Uncharacterized protein (BICD2), Gallus gallus

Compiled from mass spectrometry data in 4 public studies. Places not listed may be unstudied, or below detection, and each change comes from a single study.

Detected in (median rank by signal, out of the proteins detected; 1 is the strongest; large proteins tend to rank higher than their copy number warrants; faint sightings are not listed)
embryonic fibroblasts	no. 1500 of 2300 (1 study)
chondrogenic micromass culture	no. 2800 of 5900 (1 study)
DT40 cells	no. 3100 of 6100 (1 study)

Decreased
day 6 vs day 1 of chondrogenic culture [chondrogenic micromass cultures from chicken embryonic limb bud chondroprogenitor cells]: 1.7-fold (n=3)

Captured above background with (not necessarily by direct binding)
anti-GFP pull-down of PCM1-GFP vs IgG control pull-down [pull-downs of centriolar satellites from sucrose gradient fractions of chicken DT40 cells expressing PCM1-GFP]: 4000-fold (n=5)
anti-GFP pull-down of PCM1-GFP vs IgG control pull-down, in STIL knockout cells [pull-downs of centriolar satellites from sucrose gradient fractions of chicken STIL knockout DT40 cells expressing PCM1-GFP]: 3100-fold (n=4)
anti-GFP pull-down of PCM1-GFP vs IgG control pull-down, in CEP152 knockout cells [pull-downs of centriolar satellites from sucrose gradient fractions of chicken CEP152 knockout DT40 cells expressing PCM1-GFP]: 1500-fold (n=3)

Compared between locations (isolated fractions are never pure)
migrasomes (trypsin) vs cell body [Gallus gallus embryo cells]: 1.4-fold lower (n=2)